## Oryza sativa Os05g0163300 protein (Os05g0163300) [Q0DKH4]

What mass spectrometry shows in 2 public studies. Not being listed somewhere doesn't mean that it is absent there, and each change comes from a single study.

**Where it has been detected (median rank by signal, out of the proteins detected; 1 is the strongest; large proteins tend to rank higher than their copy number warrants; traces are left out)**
  shoot; #870 of 4300 (1 study)
  shoot (Oryza sativa with Rhizoctonia solani); #940 of 4300 (1 study)
  seedling; #1800 of 4200 (1 study)

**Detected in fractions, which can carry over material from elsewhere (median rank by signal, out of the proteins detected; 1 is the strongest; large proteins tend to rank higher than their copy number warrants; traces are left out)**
  shoot, extracellular vesicles; #130 of 3900 (1 study)
  shoot, extracellular vesicles (Oryza sativa with Rhizoctonia solani); #200 of 3300 (1 study)